**Pseudomonas putida Glyoxalase family protein (PP_2573)**

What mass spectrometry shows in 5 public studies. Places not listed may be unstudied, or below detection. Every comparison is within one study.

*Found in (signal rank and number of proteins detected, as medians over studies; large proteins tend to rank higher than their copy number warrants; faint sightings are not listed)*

  cultured cells — rank 1500 of 2400 (4 studies, 810 to 1700)

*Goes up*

  24 h vs 8 h in tubes — Pseudomonas putida KT2440 engineered strain 2595 — 2.8× (n=3)
  48 h vs 8 h in tubes — Pseudomonas putida KT2440 engineered strain 2595 — 2.9× (n=3)